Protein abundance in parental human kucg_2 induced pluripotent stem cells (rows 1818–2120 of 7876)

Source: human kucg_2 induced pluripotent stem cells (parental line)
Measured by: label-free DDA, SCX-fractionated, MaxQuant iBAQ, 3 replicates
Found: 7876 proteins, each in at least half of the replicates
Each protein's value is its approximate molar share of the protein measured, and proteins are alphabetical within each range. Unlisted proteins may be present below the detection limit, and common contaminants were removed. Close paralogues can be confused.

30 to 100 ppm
Aladin (AAAS)
Acetoacetyl-CoA synthetase (AACS)
L-aminoadipate-semialdehyde dehydrogenase-phosphopantetheinyl transferase (AASDHPPT)
Cytoplasmic aconitate hydratase (ACO1)
Acyl-coenzyme A thioesterase 9, mitochondrial (ACOT9)
Acireductone dioxygenase (ADI1)
Adipose-secreted signaling protein (ADISSP)
Afadin (AFDN)
S-adenosylhomocysteine hydrolase-like protein 1 (AHCYL1)
AH receptor-interacting protein (AIP)
Methylmalonate-semialdehyde/malonate-semialdehyde dehydrogenase [acylating], mitochondrial (ALDH6A1)
AP-1 complex subunit beta-1 (AP1B1)
AP-1 complex subunit mu-1 (AP1M1)
AP-3 complex subunit beta-1 (AP3B1)
AP-3 complex subunit delta-1 (AP3D1)
AP-3 complex subunit mu-1 (AP3M1)
Arfaptin-1 (ARFIP1)
Rho GTPase-activating protein 18 (ARHGAP18)
PRA1 family protein 3 (ARL6IP5)
Histone chaperone ASF1A (ASF1A)
Histone chaperone ASF1B (ASF1B)
Probable bifunctional dTTP/UTP pyrophosphatase/methyltransferase protein (ASMTL)
Ubiquitin-like-conjugating enzyme ATG3 (ATG3)
Atlastin-2 (ATL2)
Renin receptor (ATP6AP2)
V-type proton ATPase subunit F (ATP6V1F)
Aurora kinase B (AURKB)
BPTF-associated chromatin complex component 1 (BACC1)
Biliverdin reductase A (BLVRA)
Flavin reductase (NADPH) (BLVRB)
Ribosome biogenesis protein BMS1 homolog (BMS1)
Ribosome biogenesis protein BOP1 (BOP1)
Bystin (BYSL)
Macrophage-capping protein (CAPG)
Carbonyl reductase [NADPH] 3 (CBR3)
CD151 antigen (CD151)
Cell division cycle-associated 7-like protein (CDCA7L)
Cadherin-1 (CDH1)
Cyclin-dependent kinase 11B (CDK11B)
Serine/threonine-protein kinase Chk1 (CHEK1)
Chromatin accessibility complex protein 1 (CHRAC1)
Cyclin-dependent kinases regulatory subunit 2 (CKS2)
H(+)/Cl(-) exchange transporter 3 (CLCN3)
CCR4-NOT transcription complex subunit 7 (CNOT7)
Protein canopy homolog 3 (CNPY3)
Cytochrome c oxidase subunit 7A2-like, mitochondrial (COX7A2L)
Cleavage and polyadenylation specificity factor subunit 3 (CPSF3)
Adapter molecule crk (CRK)
Cleavage stimulation factor subunit 1 (CSTF1)
Beta-catenin-like protein 1 (CTNNBL1)
DDB1- and CUL4-associated factor 13 (DCAF13)
Probable ATP-dependent RNA helicase DDX52 (DDX52)
ATP-dependent RNA helicase DDX54 (DDX54)
2,4-dienoyl-CoA reductase [(3E)-enoyl-CoA-producing], mitochondrial (DECR1)
Protein diaphanous homolog 1 (DIAPH1)
Dimethyladenosine transferase (DIMT1)
Exosome complex exonuclease RRP44 (DIS3)
Dynein axonemal assembly factor 10 (DNAAF10)
Dynein axonemal assembly factor 5 (DNAAF5)
DnaJ homolog subfamily C member 2 (DNAJC2)
Deoxyribonuclease-2-alpha (DNASE2)
Protein Dr1 (DR1)
Desmocollin-2 (DSC2)
3-beta-hydroxysteroid-Delta(8),Delta(7)-isomerase (EBP)
Ethylmalonyl-CoA decarboxylase (ECHDC1)
EH domain-containing protein 4 (EHD4)
Probable RNA-binding protein EIF1AD (EIF1AD)
Zinc phosphodiesterase ELAC protein 2 (ELAC2)
ER membrane protein complex subunit 1 (EMC1)
Echinoderm microtubule-associated protein-like 4 (EML4)
Band 4.1-like protein 2 (EPB41L2)
Epsin-1 (EPN1)
Exosome complex component 10 (EXOSC10)
Oxaloacetate tautomerase FAHD1, mitochondrial (FAHD1)
Oxaloacetate tautomerase FAHD2A, mitochondrial (FAHD2A)
Protein FAM98A (FAM98A)
RNA 2'-O-methyltransferase FBLL1 (FBLL1)
Formin-binding protein 1-like (FNBP1L)
Protein farnesyltransferase/geranylgeranyltransferase type-1 subunit alpha (FNTA)
FERM and PDZ domain-containing protein 4 (FRMPD4)
Transcriptional repressor p66-alpha (GATAD2A)
GTP cyclohydrolase 1 feedback regulatory protein (GCHFR)
Glutamate--cysteine ligase regulatory subunit (GCLM)
Gem-associated protein 4 (GEMIN4)
Golgi to ER traffic protein 4 homolog (GET4)
Elongation factor G, mitochondrial (GFM1)
Glutamine--fructose-6-phosphate aminotransferase [isomerizing] 2 (GFPT2)
Gamma-glutamyl hydrolase (GGH)
Growth hormone-inducible transmembrane protein (GHITM)
DNA replication complex GINS protein PSF3 (GINS3)
Beta-galactosidase (GLB1)
Cytokine-like nuclear factor N-PAC (GLYR1)
Ganglioside GM2 activator (GM2A)
Glycerol-3-phosphate dehydrogenase, mitochondrial (GPD2)
Glutamate-rich WD repeat-containing protein 1 (GRWD1)
General transcription factor IIF subunit 1 (GTF2F1)
Glycogenin-1 (GYG1)
Holocytochrome c-type synthase (HCCS)
Hepatoma-derived growth factor-related protein 3 (HDGFL3)
Beta-hexosaminidase subunit beta (HEXB)
Hepatocyte growth factor-regulated tyrosine kinase substrate (HGS)
HLA class I histocompatibility antigen, C alpha chain (HLA-C)
High mobility group nucleosome-binding domain-containing protein 5 (HMGN5)
Heat shock 70 kDa protein 14 (HSPA14)
Isocitrate dehydrogenase [NAD] subunit alpha, mitochondrial (IDH3A)
Cation-independent mannose-6-phosphate receptor (IGF2R)
Scaffold protein ILK (ILK)
U3 small nucleolar ribonucleoprotein protein IMP3 (IMP3)
U3 small nucleolar ribonucleoprotein protein IMP4 (IMP4)
Importin-11 (IPO11)
Isochorismatase domain-containing protein 1 (ISOC1)
KN motif and ankyrin repeat domain-containing protein 2 (KANK2)
Lysine-rich nucleolar protein 1 (KNOP1)
Importin subunit alpha-4 (KPNA3)
Kynurenine--oxoglutarate transaminase 3 (KYAT3)
Ragulator complex protein LAMTOR4 (LAMTOR4)
DNA ligase 1 (LIG1)
Lysophospholipid acyltransferase 5 (LPCAT3)
Leucine-rich repeat flightless-interacting protein 1 (LRRFIP1)
Protein MAK16 homolog (MAK16)
Alpha-mannosidase 2 (MAN2A1)
Methylcrotonoyl-CoA carboxylase beta chain, mitochondrial (MCCC2)
Midasin (MDN1)
MMS19 nucleotide excision repair protein homolog (MMS19)
Large ribosomal subunit protein uL1m (MRPL1)
Large ribosomal subunit protein uL14m (MRPL14)
Large ribosomal subunit protein uL15m (MRPL15)
Large ribosomal subunit protein uL16m (MRPL16)
Large ribosomal subunit protein bL19m (MRPL19)
Large ribosomal subunit protein uL22m (MRPL22)
Large ribosomal subunit protein mL41 (MRPL41)
Large ribosomal subunit protein uL29m (MRPL47)
Large ribosomal subunit protein mL49 (MRPL49)
Large ribosomal subunit protein mL50 (MRPL50)
Large ribosomal subunit protein bL9m (MRPL9)
Small ribosomal subunit protein uS5m (MRPS5)
Small ribosomal subunit protein uS9m (MRPS9)
RNA-binding protein Musashi homolog 1 (MSI1)
NADH-ubiquinone oxidoreductase chain 1 (MT-ND1)
Metastasis-associated protein MTA1 (MTA1)
Metastasis-associated protein MTA2 (MTA2)
Metastasis-associated protein MTA3 (MTA3)
Mitochondrial carrier homolog 1 (MTCH1)
Protein LYRIC (MTDH)
Mitotic-spindle organizing protein 2B (MZT2B/MZT2A)
Nucleus accumbens-associated protein 1 (NACC1)
Condensin complex subunit 3 (NCAPG)
Nck-associated protein 1 (NCKAP1)
NADH dehydrogenase [ubiquinone] 1 alpha subcomplex subunit 11 (NDUFA11)
NADH dehydrogenase [ubiquinone] 1 alpha subcomplex subunit 12 (NDUFA12)
NADH dehydrogenase [ubiquinone] 1 alpha subcomplex subunit 13 (NDUFA13)
NADH dehydrogenase [ubiquinone] 1 alpha subcomplex subunit 6 (NDUFA6)
NADH dehydrogenase [ubiquinone] 1 alpha subcomplex subunit 9, mitochondrial (NDUFA9)
NADH dehydrogenase [ubiquinone] 1 beta subcomplex subunit 6 (NDUFB6)
NADH dehydrogenase [ubiquinone] 1 beta subcomplex subunit 8, mitochondrial (NDUFB8)
NADH dehydrogenase [ubiquinone] iron-sulfur protein 6, mitochondrial (NDUFS6)
NADH dehydrogenase [ubiquinone] flavoprotein 2, mitochondrial (NDUFV2)
NFU1 iron-sulfur cluster scaffold homolog, mitochondrial (NFU1)
Nuclear transcription factor Y subunit gamma (NFYC)
Neuronatin (NNAT)
Nitric oxide synthase-interacting protein (NOSIP)
Neuroplastin (NPTN)
5'-nucleotidase domain-containing protein 2 (NT5DC2)
Nuclear pore complex protein Nup107 (NUP107)
Nuclear pore complex protein Nup133 (NUP133)
Nuclear pore complex protein Nup160 (NUP160)
Nucleoporin Nup37 (NUP37)
Nucleoporin p58/p45 (NUP58)
Nuclear RNA export factor 1 (NXF1)
ADP-ribose glycohydrolase OARD1 (OARD1)
Protein O-GlcNAcase (OGA)
ORM1-like protein 1 (ORMDL1)
Succinyl-CoA:3-ketoacid coenzyme A transferase 1, mitochondrial (OXCT1)
Prolyl 3-hydroxylase 1 (P3H1)
Programmed cell death protein 6 (PDCD6)
Pyruvate dehydrogenase protein X component, mitochondrial (PDHX)
Pyridoxal kinase (PDXK)
ATP-dependent 6-phosphofructokinase, liver type (PFKL)
PITH domain-containing protein 1 (PITHD1)
Serine/threonine-protein kinase PLK1 (PLK1)
Plastin-1 (PLS1)
Phosphomannomutase 2 (PMM2)
Polyribonucleotide nucleotidyltransferase 1, mitochondrial (PNPT1)
DNA-directed RNA polymerase II subunit RPB2 (POLR2B)
DNA-directed RNA polymerase II subunit RPB9 (POLR2I)
DNA-directed RNA polymerase II subunit RPB11-a (POLR2J/POLR2J3/POLR2J2)
Peptidyl-prolyl cis-trans isomerase-like 3 (PPIL3)
Peptidyl-prolyl cis-trans isomerase-like 4 (PPIL4)
Serine/threonine-protein phosphatase PP1-beta catalytic subunit (PPP1CB)
Protein phosphatase 1 regulatory subunit 7 (PPP1R7)
Serine/threonine-protein phosphatase 2A 56 kDa regulatory subunit epsilon isoform (PPP2R5E)
Serine/threonine-protein phosphatase 4 catalytic subunit (PPP4C)
Lysosomal Pro-X carboxypeptidase (PRCP)
cAMP-dependent protein kinase type I-alpha regulatory subunit (PRKAR1A)
cAMP-dependent protein kinase type II-alpha regulatory subunit (PRKAR2A)
Interferon-inducible double-stranded RNA-dependent protein kinase activator A (PRKRA)
U4/U6 small nuclear ribonucleoprotein Prp3 (PRPF3)
Pre-mRNA-splicing factor 38A (PRPF38A)
Pre-mRNA-splicing factor 38B (PRPF38B)
Protein PRRC2C (PRRC2C)
Peroxiredoxin-like 2A (PRXL2A)
26S proteasome non-ATPase regulatory subunit 10 (PSMD10)
Polypyrimidine tract-binding protein 3 (PTBP3)
Periodic tryptophan protein 1 homolog (PWP1)
Periodic tryptophan protein 2 homolog (PWP2)
Glycogen phosphorylase, liver form (PYGL)
Transcriptional regulator QRICH1 (QRICH1)
Ras-related protein Rab-21 (RAB21)
Ras-related protein Rab-35 (RAB35)
Ras-related protein Rab-5A (RAB5A)
Ras-related protein Rab-8B (RAB8B)
DNA repair protein RAD50 (RAD50)
Ras-related protein Rap-1b (RAP1B/RAP1BL)
RNA binding protein fox-1 homolog 2 (RBFOX2)
Splicing factor 45 (RBM17)
RNA-binding motif, single-stranded-interacting protein 1 (RBMS1)
ATP-dependent DNA helicase Q1 (RECQL)
Regulator of MON1-CCZ1 complex (RMC1)
Ribonuclease H2 subunit C (RNASEH2C)
E3 ubiquitin-protein ligase RNF181 (RNF181)
Aminopeptidase B (RNPEP)
Ribulose-phosphate 3-epimerase (RPE)
Ribonucleoside-diphosphate reductase subunit M2 B (RRM2B)
RRP15-like protein (RRP15)
Reticulon-1 (RTN1)
RWD domain-containing protein 1 (RWDD1)
U4/U6.U5 tri-snRNP-associated protein 1 (SART1)
Stearoyl-CoA desaturase (SCD)
Sec1 family domain-containing protein 1 (SCFD1)
45 kDa calcium-binding protein (SDF4)
Protein transport protein Sec24C (SEC24C)
Translocation protein SEC63 homolog (SEC63)
Nucleoporin SEH1 (SEH1L)
Septin-10 (SEPTIN10)
Splicing factor 3B subunit 4 (SF3B4)
Secreted frizzled-related protein 1 (SFRP1)
Endophilin-B1 (SH3GLB1)
SH3 and PX domain-containing protein 2B (SH3PXD2B)
Sigma non-opioid intracellular receptor 1 (SIGMAR1)
SIN3-HDAC complex-associated factor (SINHCAF)
Mitochondrial glutamate carrier 1 (SLC25A22)
ADP/ATP translocase 1 (SLC25A4)
High affinity cationic amino acid transporter 1 (SLC7A1)
SAFB-like transcription modulator (SLTM)
SWI/SNF-related matrix-associated actin-dependent regulator of chromatin subfamily D member 1 (SMARCD1)
Sorting nexin-12 (SNX12)
Protein SON (SON)
SPARC (SPARC)
SPATS2-like protein (SPATS2L)
Serine/arginine repetitive matrix protein 2 (SRRM2)
Signal transducer and activator of transcription 3 (STAT3)
Dolichyl-diphosphooligosaccharide--protein glycosyltransferase subunit STT3B (STT3B)
Synapse-associated protein 1 (SYAP1)
Synaptogyrin-2 (SYNGR2)
Deoxyribonuclease TATDN1 (TATDN1)
Tax1-binding protein 3 (TAX1BP3)
TATA box-binding protein-like 1 (TBPL1)
Alpha-globin transcription factor CP2 (TFCP2)
THO complex subunit 3 (THOC3)
THO complex subunit 6 (THOC6)
Thimet oligopeptidase (THOP1)
Fructose-2,6-bisphosphatase TIGAR (TIGAR)
Tight junction protein 1 (TJP1)
Thymidine kinase, cytosolic (TK1)
TLC domain-containing protein 1 (TLCD1)
Bax inhibitor 1 (TMBIM6)
Transmembrane emp24 domain-containing protein 4 (TMED4)
Voltage-gated monoatomic cation channel TMEM109 (TMEM109)
Transmembrane protein 126A (TMEM126A)
TP53-regulated inhibitor of apoptosis 1 (TRIAP1)
E3 ubiquitin/ISG15 ligase TRIM25 (TRIM25)
Thyroid receptor-interacting protein 6 (TRIP6)
Elongation factor Ts, mitochondrial (TSFM)
Pre-rRNA-processing protein TSR2 homolog (TSR2)
Tubulin alpha-1C chain (TUBA1C)
Tubulin beta-4A chain (TUBB4A)
Tubulin beta-8 chain (TUBB8)
Twinfilin-1 (TWF1)
Alpha-taxilin (TXLNA)
Ubiquitin-like modifier-activating enzyme 6 (UBA6)
(E3-independent) E2 ubiquitin-conjugating enzyme (UBE2O)
Ubiquitin-conjugating enzyme E2 R2 (UBE2R2)
E3 ubiquitin-protein ligase UBR4 (UBR4)
UBX domain-containing protein 7 (UBXN7)
Uridine-cytidine kinase 2 (UCK2)
Ubiquitin-fold modifier-conjugating enzyme 1 (UFC1)
UDP-glucose:glycoprotein glucosyltransferase 1 (UGGT1)
U3 small nucleolar RNA-associated protein 18 homolog (UTP18)
Vacuolar protein-sorting-associated protein 25 (VPS25)
Vacuolar protein sorting-associated protein 28 homolog (VPS28)
Vacuolar protein sorting-associated protein 4B (VPS4B)
Vertnin (VRTN)
WW domain-binding protein 11 (WBP11)
WW domain-binding protein 2 (WBP2)
WD repeat-containing protein 5 (WDR5)
WD repeat-containing protein 74 (WDR74)
Xaa-Pro aminopeptidase 1 (XPNPEP1)
Zinc finger CCCH-type antiviral protein 1 (ZC3HAV1)
Zinc finger CCHC domain-containing protein 3 (ZCCHC3)
AN1-type zinc finger protein 6 (ZFAND6)
Zinc finger matrin-type protein 2 (ZMAT2)
CAAX prenyl protease 1 homolog (ZMPSTE24)
Zinc finger MYM-type protein 2 (ZMYM2)